## Lrba – Lipopolysaccharide-responsive and beige-like anchor protein, Mus musculus [Q9ESE1]

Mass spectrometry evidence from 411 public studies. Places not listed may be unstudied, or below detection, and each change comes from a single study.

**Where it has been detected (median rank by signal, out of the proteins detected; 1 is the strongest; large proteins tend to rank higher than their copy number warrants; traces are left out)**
alveolar type 2 cells — rank 180 of 3700 (1 study)
MH22a cells — rank 260 of 6300 (1 study)
distal colon — rank 370 of 6000 (1 study)
colon epithelium (Mus musculus with Citrobacter rodentium) — rank 480 of 6300 (1 study)
proximal colon — rank 540 of 5900 (1 study)
ileum — rank 560 of 6100 (1 study)
pancreas — rank 640 of 7000 (3 studies, 110 to 2200)
glomeruli — rank 770 of 9700 (1 study)
gastric epithelial cells — rank 530 of 4400 (1 study)
submandibular gland — rank 500 of 3900 (1 study)
sublingual gland — rank 560 of 3900 (1 study)
Th17 cells — rank 730 of 6000 (1 study)
colon (Mus musculus with Citrobacter rodentium) — rank 660 of 4700 (1 study)
sperm — rank 730 of 4600 (2 studies, 660 to 800)
kidney — rank 850 of 5100 (27 studies, middle half 540 to 1300)
gastrocnemius muscle — rank 620 of 2700 (3 studies, 480 to 970)
activated CD4+ T cells — rank 840 of 4600 (2 studies, 580 to 1100)
forebrain — rank 1100 of 7600 (1 study)
MutuDC cells — rank 1000 of 6400 (1 study)
Hepa 1-6 cells — rank 1200 of 7800 (1 study)
lymph node T cells — rank 1100 of 7000 (1 study)
B16-F10 cells — rank 1100 of 7400 (1 study)
podocytes — rank 1000 of 5500 (2 studies, 490 to 1500)
B cells — rank 1100 of 6000 (3 studies, 560 to 2100)
glomerulus — rank 880 of 4200 (3 studies, 500 to 1700)
colon epithelial cells — rank 940 of 4700 (5 studies, 160 to 1500)
naive CD4+ T cells — rank 860 of 3800 (3 studies, 500 to 2100)
kidney tubules — rank 1100 of 6100 (2 studies, 1000 to 1200)
lacrimal gland — rank 550 of 1500 (1 study)
naive CD8+ T cells — rank 990 of 4700 (2 studies, 370 to 1600)
pancreatic islets — rank 1100 of 5900 (5 studies, 880 to 2400)
fetal liver HSPCs — rank 930 of 3800 (1 study)
pancreatic cancer cells — rank 1300 of 7100 (1 study)
spermatocytes — rank 1300 of 7000 (1 study)
LM3 cells — rank 1200 of 5800 (1 study)
intestinal villus — rank 520 of 1000 (1 study)
Paneth cells (Mus musculus with Salmonella enterica) — rank 1100 of 4600 (1 study)
cortical astrocytes — rank 1300 of 6500 (1 study)
spleen B cells — rank 1300 of 5900 (2 studies, 960 to 1600)
Paneth cells — rank 1100 of 4600 (1 study)
nucleus accumbens — rank 1200 of 5400 (1 study)
ML-1 cells — rank 1400 of 7000 (1 study)
kidney glomerulus — rank 1600 of 8800 (1 study)
activated B cells — rank 1600 of 7800 (2 studies, 1300 to 1800)
Th2 cells — rank 1500 of 7200 (2 studies, 1300 to 1800)
subcutaneous adipose tissue — rank 1700 of 8700 (1 study)
glomerular endothelial cells — rank 1100 of 4000 (1 study)
intestinal organoids — rank 1200 of 4600 (3 studies, 1100 to 1800)
activated splenocytes — rank 1300 of 5000 (1 study)
type II pneumocytes — rank 780 of 1600 (1 study)
neural retina — rank 1600 of 6200 (2 studies, 1100 to 2000)
γδT17 cells — rank 1500 of 6100 (1 study)
visceral adipose tissue — rank 1900 of 8700 (1 study)
intestinal crypt (Paneth cell-enriched) — rank 630 of 1000 (1 study)
kidney (Mus musculus with Mouse kidney parvovirus) — rank 910 of 2100 (1 study)
olfactory bulb — rank 1200 of 3600 (3 studies, 150 to 2600)
blood basophils — rank 1300 of 3700 (1 study)
intestine — rank 1700 of 6000 (4 studies, 470 to 3000)
stomach — rank 1900 of 7700 (3 studies, 1800 to 3000)
primary neurons — rank 2100 of 9200 (1 study)
colon — rank 1300 of 3400 (11 studies, middle half 980 to 1500)
retina — rank 1500 of 4500 (12 studies, middle half 940 to 2200)
cytotoxic T cells — rank 1800 of 6600 (5 studies, 1400 to 2200)
testis — rank 1800 of 6600 (6 studies, 99 to 3900)
muscle — rank 1400 of 3500 (1 study)
spermatogonia — rank 1800 of 5900 (2 studies, 1700 to 1800)
epididymal white adipose tissue — rank 1800 of 6200 (3 studies, 1500 to 3100)
B16 cells — rank 1800 of 5600 (1 study)
colon enterocytes — rank 910 of 1500 (1 study)
N9 microglia — rank 1900 of 6300 (1 study)
jejunum — rank 1600 of 4500 (4 studies, 630 to 2400)
colonic mucus — rank 950 of 1500 (1 study)
brainstem — rank 1400 of 3300 (1 study)
brown adipose tissue — rank 1800 of 5400 (4 studies, 370 to 3300)
cecum — rank 1600 of 4200 (1 study)
small intestine — rank 1900 of 6000 (2 studies, 1800 to 2100)
diaphragm — rank 2000 of 6100 (1 study)
small intestine epithelium — rank 1700 of 4200 (2 studies, 1500 to 1900)
heart left ventricle — rank 1800 of 4700 (2 studies, 1500 to 2000)
lung tumor — rank 1800 of 5000 (2 studies, 1500 to 2200)
right atrium — rank 1900 of 5500 (2 studies, 1200 to 2600)
bone marrow — rank 2300 of 7600 (2 studies, 980 to 3600)
CD4+ T cells — rank 2200 of 7100 (7 studies, 880 to 4100)
left atrium — rank 1900 of 5300 (2 studies, 1100 to 2800)
spinal cord macrophages — rank 2500 of 8400 (1 study)
heart — rank 1900 of 4600 (16 studies, middle half 1500 to 2400)
lung fibroblasts — rank 2300 of 7100 (1 study)
large intestine — rank 2400 of 7300 (1 study)
CD8+ T cells — rank 2300 of 6700 (11 studies, middle half 1900 to 2900)
mIMCD-3 cells — rank 2000 of 5100 (2 studies, 1900 to 2200)
intestinal epithelial cells — rank 2400 of 7300 (1 study)
brain endothelial cells — rank 1900 of 4300 (5 studies, 1200 to 2500)
Ba/F3 cells — rank 2100 of 5300 (2 studies, 1900 to 2300)
soleus muscle — rank 2100 of 5000 (3 studies, 1500 to 3000)
thoracic aorta — rank 2600 of 7900 (1 study)
muscle stem cells — rank 2500 of 6900 (1 study)
liver — rank 2200 of 5300 (62 studies, middle half 1400 to 2800)
thalamus — rank 2900 of 8800 (1 study)
cancer-associated fibroblasts — rank 2300 of 5500 (1 study)
induced regulatory T cells — rank 1900 of 3800 (1 study)
cortical GFP-negative cells — rank 2000 of 3900 (2 studies, 1300 to 2700)
nucleus pulposus — rank 2100 of 4300 (1 study)
spleen — rank 2600 of 6600 (11 studies, middle half 1800 to 3300)
iKras PDAC cells — rank 2300 of 5100 (1 study)
liver endothelial cells — rank 2100 of 4100 (1 study)
intestinal crypts — rank 2000 of 3800 (2 studies, 1300 to 2700)
abscess interface (Mus musculus with Staphylococcus aureus) — rank 1500 of 2200 (1 study)
MIN6 cells — rank 2400 of 5600 (2 studies, 1100 to 3800)
brain — rank 2600 of 6300 (22 studies, middle half 2000 to 3600)
liver sinusoidal endothelial cells — rank 2600 of 6500 (1 study)
striatum — rank 2500 of 5700 (7 studies, 860 to 3900)
embryonic fibroblasts — rank 2600 of 6200 (6 studies, 720 to 5700)
skeletal muscle — rank 2700 of 6500 (3 studies, 800 to 4200)
left ventricle — rank 2300 of 4900 (4 studies, 1400 to 3400)
saliva — rank 1800 of 2700 (1 study)
T cells — rank 2600 of 6100 (3 studies, 930 to 2600)
lung — rank 2600 of 5800 (15 studies, middle half 1200 to 2900)
alveolar macrophages — rank 2100 of 4000 (1 study)
paw skin — rank 2900 of 6900 (2 studies, 2700 to 3100)
round spermatids — rank 2900 of 7000 (1 study)
astrocytes — rank 2900 of 6800 (2 studies, 2400 to 3400)
embryo — rank 2600 of 5400 (2 studies, 2000 to 3200)
pancreatic epithelial cells — rank 2600 of 5400 (1 study)
hepatocytes — rank 3000 of 7100 (2 studies, 1500 to 4600)
natural killer cells — rank 2400 of 4600 (2 studies, 1900 to 3000)
bone marrow inflammatory monocytes — rank 3000 of 6700 (1 study)
cerebral cortex — rank 3100 of 7000 (5 studies, 1100 to 4800)
blood myeloid cells — rank 2800 of 6000 (1 study)
small cell lung cancer cells — rank 2800 of 5700 (1 study)
right ventricle — rank 2600 of 4900 (3 studies, 1300 to 3300)
peritoneal exudate cells — rank 2600 of 4700 (1 study)
microglia — rank 2900 of 6000 (5 studies, 2000 to 3700)
dentate gyrus — rank 2600 of 4700 (1 study)
muscle-tendon junction — rank 2200 of 3400 (1 study)
peritoneal mast cells — rank 2600 of 4700 (1 study)
mesangial cells — rank 2300 of 3500 (1 study)
marginal zone B cells — rank 2700 of 4900 (1 study)
splenic marginal zone B cells — rank 2700 of 4900 (1 study)
hepatoma cells — rank 3600 of 8600 (1 study)
prefrontal cortex — rank 3000 of 5700 (2 studies, 2900 to 3000)
embryonic stem cells — rank 3300 of 7200 (7 studies, 2200 to 4300)
RAW264.7 cells — rank 2900 of 5500 (2 studies, 2200 to 3700)
NSC-34 cells — rank 3100 of 6300 (1 study)
spleen T cells — rank 2300 of 3300 (1 study)
Y1 cells — rank 2300 of 3400 (1 study)
cerebellum — rank 3300 of 6600 (5 studies, 2600 to 4000)
hypothalamus — rank 3300 of 6700 (2 studies, 2000 to 4600)
cardiomyocytes — rank 3100 of 5800 (2 studies, 2700 to 3500)
tendon — rank 2500 of 3600 (1 study)
subcutaneous white adipose tissue — rank 3200 of 6100 (3 studies, 2400 to 4200)
spinal cord stem cell cultures — rank 2900 of 4900 (1 study)
pancreatic cancer organoids — rank 3000 of 5100 (1 study)
cortex — rank 3400 of 6700 (1 study)
kidney medullary cells — rank 2700 of 4200 (1 study)
forearm bone — rank 3400 of 6400 (1 study)
hippocampus — rank 3400 of 6600 (14 studies, middle half 2400 to 4000)
adipose tissue — rank 3400 of 6500 (1 study)
femur — rank 3300 of 6200 (1 study)
NIH-3T3 cells — rank 3500 of 6800 (2 studies, 2500 to 4600)
C2C12 cells — rank 3600 of 7200 (1 study)
bone marrow-derived macrophages — rank 3800 of 8000 (2 studies, 3000 to 4600)
gastruloids — rank 3000 of 5000 (1 study)
thymus — rank 3800 of 7800 (3 studies, 2300 to 3900)
blastocyst — rank 2900 of 4400 (3 studies, 1700 to 3700)
immortalized bone marrow-derived macrophages — rank 2900 of 4400 (1 study)
lung neutrophils — rank 2900 of 4200 (1 study)
ovary — rank 3700 of 6900 (2 studies, 2000 to 5500)
pelvis — rank 3600 of 6100 (1 study)
sciatic nerve — rank 3800 of 6700 (2 studies, 3700 to 3900)
midbrain — rank 3300 of 5100 (1 study)
mini-oocytes — rank 3700 of 6000 (1 study)
preosteoclasts — rank 3700 of 5600 (1 study)
gonadal adipose tissue — rank 4000 of 6400 (1 study)
cortical neurons — rank 4500 of 7700 (2 studies, 4400 to 4500)
blood progenitor cells — rank 4700 of 8300 (1 study)
head — rank 4000 of 5800 (1 study)
CGR8 cells — rank 4100 of 6000 (1 study)
fibroblasts — rank 4900 of 7900 (1 study)
posterior presomitic mesoderm — rank 4800 of 7400 (1 study)
IMG microglial cells — rank 5000 of 7700 (2 studies, 4200 to 5700)
gonadal white adipocytes — rank 4900 of 7600 (1 study)
spinal cord — rank 4700 of 6900 (1 study)
embryo head — rank 5100 of 7400 (1 study)
hippocampal neurons — rank 5600 of 8000 (1 study)

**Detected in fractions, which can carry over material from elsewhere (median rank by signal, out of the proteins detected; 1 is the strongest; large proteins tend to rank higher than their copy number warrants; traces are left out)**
intestinal organoids, mitochondria — rank 410 of 2700 (1 study)
cerebral cortex, synaptoneurosomes — rank 1400 of 8600 (1 study)
gastrocnemius muscle, soluble fraction — rank 1100 of 4300 (1 study)
lung, extracellular vesicles — rank 1000 of 3600 (1 study)
liver, cytoplasm — rank 1600 of 6600 (1 study)
heart left ventricle, soluble fraction — rank 1500 of 5500 (1 study)
kidney, nuclear extract — rank 1900 of 7200 (1 study)
bone marrow, cytoplasm — rank 2400 of 8000 (1 study)

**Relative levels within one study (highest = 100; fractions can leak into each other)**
podocytes 100, glomerular endothelial cells 33, mesangial cells 7
kidney 100, liver 30, brain 22
kidney 100, spleen 41, thymus 25
kidney 100, liver 39, brain 31
stomach 100, small intestine 68, large intestine 65, kidney 65, down to subcutaneous white adipose tissue 26
paw skin 100, sciatic nerve 52, dorsal spinal cord 31, dorsal root ganglion 22
fractions of neural stem cells: cytosol 100, whole 68, nucleus 21
olfactory bulb 100, cerebellum 59, septum 51, striatum 42, down to tectum 36

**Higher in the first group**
blastocysts from C57BL/6J female x PWK/PhJ male mice, cultured in vitro from 8-cell embryos vs full-grown oocytes of C57BL/6J female mice | blastocyst vs full-grown oocyte | quantified only in Blastocyst (n=2)
primary CD4+ T cells from mice transduced with a Foxk1 vector vs primary CD4+ T cells from mice transduced with an empty vector | FOXK1 overexpression vs empty vector, both activated with CD3/CD28 for 48 h | 1.6x (n=4)
cultured mouse cells with wild-type ZNG1 | Beng50 vs untreated, wild-type cells | 1.8x (n=4)
mouse embryonic fibroblasts and early iPSC colonies during reprogramming with Yamanaka factors | day 3 vs day 0 of reprogramming, wild-type | 2.3x (n=3)
gastrocnemius muscle of adult male mice | COX10 knockout vs wild type | 1.7x (n=3)
heart of young mice | cardiac-specific Cox10 knockout vs wild type | 1.6x (n=5)
mini-gut organoids grown from mouse Lgr5+ intestinal stem cells in Matrigel | differentiated enterocyte-like state (Wnt inhibition with IWP-2) vs crypt-like state (Wnt stimulation with CHIR99021) | 1.6x (n=3)
mini-gut organoids grown in Matrigel from mouse Lgr5+ intestinal stem cells | differentiated (Wnt inhibition, IWP-2) vs crypt-like (Wnt stimulation, CHIR99021) | 1.6x (n=3)
kidney of C57BL/6J mice | 4 weeks vs 1 week of age | 1.9x (n=10)
cytoplasmic fraction of livers from 3-month-old C57BL/6 mice | hepatocyte-specific Atg7 knockout vs control | 1.8x
cytoplasmic fraction of livers from 3-month-old C57BL/6 mice | hepatocyte Atg7 knockout with p62 S351A vs control | 1.8x
quiescent primary lung fibroblasts from mice, grown to confluence in culture | 32 °C vs 37 °C, both in 350 mOsm/l medium | 1.3x (n=2)
allograft tumors of mouse melanoma cells grown in C57BL/6 mice | Ndufs4 knockout vs non-targeting control | 1.3x (n=4)
flow-sorted splenic CD4+ T cells from Plasmodium chabaudi-infected mice at day 6 of infection | activated (CD11a-positive) vs control (CD11a-negative) CD4+ T cells, in wild-type mice | 3.3x (n=3)
flow-sorted splenic CD4+ T cells from Plasmodium chabaudi-infected mice at day 6 of infection | activated (CD11a-positive) vs control (CD11a-negative) CD4+ T cells, in P2rx7 knockout mice | 2.4x (n=3)

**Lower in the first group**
B cells purified from lymph nodes of adult C57BL/6 mice | anti-CD40 + IL-4 (40 h) vs naive | 1.7x (n=3)
B cells purified from lymph nodes of adult C57BL/6 mice | anti-IgM + anti-CD40 (40 h) vs naive | 1.6x (n=3)
B cells purified from lymph nodes of adult C57BL/6 mice | anti-IgM + anti-CD40 + IL-4 (40 h) vs naive | 1.7x (n=3)
B cells purified from lymph nodes of adult C57BL/6 mice | anti-IgM + IL-4 (40 h) vs naive | 1.6x (n=3)
EpCAM+ colonic epithelial cells sorted from distal colon of C57BL/6 mice | wild-type C. rodentium-attached cells (6 dpi) vs uninfected | 1.5x (n=3)
EpCAM+ colonic epithelial cells sorted from distal colon of C57BL/6 mice | CRM12 C. rodentium-attached cells (6 dpi) vs uninfected | 1.6x (n=3)
mouse embryonic fibroblasts and early iPSC colonies during reprogramming with Yamanaka factors | CYLD-deficient vs wild-type, day 3 of reprogramming | 2.1x (n=3)
mouse embryonic fibroblasts and early iPSC colonies during reprogramming with Yamanaka factors | CYLD-deficient vs wild-type, day 4 of reprogramming | 1.9x (n=3)
cultured early preimplantation embryos of mice | cycloheximide (12 h) vs untreated (12 h) | 4.7x (n=2)
mouse embryonic stem cells (E14TG2a) differentiated towards epiblast-like cells | 24 h of epiblast-like cell induction vs untreated | 2x (n=4)
mouse embryonic stem cells (E14TG2a) differentiated towards epiblast-like cells | 48 h of epiblast-like cell induction vs untreated | 2.7x (n=4)
mouse embryonic stem cells (E14TG2a) differentiated towards epiblast-like cells | 72 h of epiblast-like cell induction vs untreated | 1.7x (n=4)
mouse embryonic stem cell-derived gastruloids | 48 h vs 0 h | 1.6x (n=3)
heart tissue of mice | heterozygous Chchd10 mutant knock-in vs wild type | 1.3x (n=4)
intestinal epithelial cells isolated from the colon of mice | wild-type Citrobacter rodentium infection vs uninfected | 1.4x (n=2)
kidney of adult mice | unilateral ureteral obstruction vs sham operation | 3.4x (n=5)
lung of adult male C57BL/6 mice | LPS vs saline control | 1.7x (n=3)
lung of adult male C57BL/6 mice | LPS plus insulin vs saline control | 1.6x (n=3)
mouse MH22a hepatoma cells | tirapazamine-resistant subline (kept in 5 µM tirapazamine) vs parental line | 1.7x (n=3)

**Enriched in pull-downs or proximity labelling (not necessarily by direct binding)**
BioID streptavidin pull-downs from cultured mouse cortical neurons | TGOLN BioID pull-down vs luciferase BioID control | 2.2x (n=3)
streptavidin pull-downs of APEX2-biotinylated proteins from the striatum of adult mice with Anxa1-Cre-targeted dopamine axons | Anxa1-Cre APEX2 pull-down vs Cre-negative control, Lrrk2 G2019S vehicle | 23x (n=3)

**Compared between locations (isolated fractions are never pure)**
Mus musculus | isolated brain endothelial cells vs full brain tissue | 3.4x higher (n=4)
Mus musculus | GFP-positive interneurons vs GFP-negative cells, both from sham mice | 2.4x lower (n=6)
Mus musculus | cTECs vs mTECs | 1.4x lower (n=3)
FACS-sorted cells from mouse embryonic stem cell-derived gastruloids | BFP-positive vs reporter-negative cells | 1.6x lower (n=3)
FACS-sorted cells from mouse embryonic stem cell-derived gastruloids | RFP-positive vs reporter-negative cells | 1.6x higher (n=3)
Mus musculus | kidney vs brain | 4.4x higher (n=2)
Mus musculus | kidney vs brain | 3.1x higher (n=2)
Mus musculus nuclear extract | kidney vs liver, ZT4 | 2.6x higher (n=3)
Mus musculus nuclear extract | kidney vs liver, ZT7 | 3.5x higher (n=3)
Mus musculus nuclear extract | kidney vs liver, ZT10 | 4.3x higher (n=3)
heart tissue of mice | left atrium vs left ventricle | 1.5x higher (n=3)
Mus musculus | liver vs brain | 1.3x higher (n=2)
Mus musculus | lung vs kidney | quantified only in kidney (n=3)
Mus musculus | mesangial cells vs endothelial cells | 4.5x lower (n=5)
mouse neural stem cells | nucleus vs whole cell input | 2.7x lower (n=4)
mouse neural stem cells | nucleus vs cytosol | 4.2x lower (n=4)
Mus musculus | podocytes vs endothelial cells | 3x higher (n=5)
Mus musculus T-cell blasts | exosomes vs parental cell lysate | 4.5x higher (n=3)
Mus musculus | thymus vs spleen | 1.8x lower (n=3)

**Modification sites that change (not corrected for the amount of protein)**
S1000 phosphorylation (Q9ESE1): quiescent primary lung fibroblasts from mice, grown to confluence in culture | 32 °C vs 37 °C, both in 350 mOsm/l medium | 1.7x higher (n=2)
S1219 phosphorylation (Q9ESE1): mouse embryonic stem cells (E14TG2a) differentiated towards epiblast-like cells | 72 h of epiblast-like cell induction vs untreated | 1.8x lower (n=4)
S1219 phosphorylation (Q9ESE1): mouse NMuMG mammary epithelial cells stably expressing the indicated construct | Fgfr2 lacking exon 18 overexpression vs GFP | quantified only in GFP control (n=4)
S1228 phosphorylation (Q9ESE1): mouse embryonic stem cells (E14TG2a) differentiated towards epiblast-like cells | 72 h of epiblast-like cell induction vs untreated | quantified only in 0 min (n=4)
S1245 phosphorylation (Q9ESE1): mouse Ba/F3 pro-B cells expressing JAK2 | JAK2 V617F vs wild-type JAK2, both untreated | 1.9x lower (n=4)
S1245 phosphorylation (Q9ESE1): mouse Ba/F3 pro-B cells expressing JAK2 | EPO vs untreated, wild-type JAK2 | 2.1x lower (n=4)
S1245 phosphorylation (Q9ESE1): mouse Ba/F3 pro-B cells expressing JAK2 | ruxolitinib and EPO vs EPO alone, wild-type JAK2 | 1.9x higher (n=4)
S1245 phosphorylation (UID95591): mouse IB10 embryonic stem cells | 1 Gy X-rays vs unirradiated, 5 min after irradiation | 1.6x higher (n=6)
S1248 phosphorylation (UID95592): mouse IB10 embryonic stem cells | 1 Gy X-rays vs unirradiated, 5 min after irradiation | 1.6x higher (n=6)
S1770 phosphorylation (Q9ESE1): liver of mice | long-acting glucagon analogue vs vehicle, chow diet | 1.9x lower (n=4)
S1770 phosphorylation (Q9ESE1): mouse NMuMG mammary epithelial cells stably expressing the indicated construct | Fgfr2 lacking exon 18 overexpression vs GFP | 1.6x lower (n=4)
S2057 phosphorylation (Q9ESE1): mouse Ba/F3 pro-B cells expressing JAK2 | ruxolitinib and EPO vs EPO alone, wild-type JAK2 | 1.5x higher (n=4)
S971 phosphorylation (Q9ESE1): ULK1/ULK2 double knockout mouse embryonic fibroblasts | HBSS starvation (1 h) vs fed DMEM, in ULK1-re-expressing cells | 2.4x higher (n=5)
S979 phosphorylation (Q9ESE1): mouse 3T3-L1 adipocytes differentiated in culture | dexamethasone vs untreated, both insulin-stimulated | 2.8x lower (n=4)
S979 phosphorylation (Q9ESE1): mouse 3T3-L1 adipocytes differentiated in culture | dexamethasone vs untreated, both unstimulated | 2.9x lower (n=4)
S979 phosphorylation (Q9ESE1): ULK1/ULK2 double knockout mouse embryonic fibroblasts | HBSS starvation (1 h) vs fed DMEM, in ULK1-re-expressing cells | 1.8x higher (n=5)
S979 phosphorylation (Q9ESE1): liver of mice | long-acting glucagon analogue vs vehicle, chow diet | 2.9x lower (n=4)
S979 phosphorylation (Q9ESE1): mouse NMuMG mammary epithelial cells stably expressing the indicated construct | Fgfr2 lacking exon 18 fused to Bicc1 vs full-length Fgfr2 fused to Bicc1 | 1.5x lower (n=3)
S982 phosphorylation (Q9ESE1): mouse Ba/F3 pro-B cells expressing JAK2 V617F | MEK inhibitor vs DMSO | 2x lower (n=4)
S989 phosphorylation (Q9ESE1): mouse Ba/F3 cells expressing FLT3-ITD with the insertion in the tyrosine kinase domain | quizartinib (24 h) vs untreated | 3.2x higher (n=4)
S994 phosphorylation (Q9ESE1): mouse 3T3-L1 adipocytes differentiated in culture | dexamethasone vs untreated, both insulin-stimulated | 2.1x lower (n=4)
S994 phosphorylation (Q9ESE1): mouse Ba/F3 pro-B cells expressing JAK2 | EPO vs untreated, wild-type JAK2 | 1.7x lower (n=4)
T1007 phosphorylation (Q9ESE1): quiescent primary lung fibroblasts from mice, grown to confluence in culture | 32 °C vs 37 °C, both in 350 mOsm/l medium | 1.4x higher (n=2)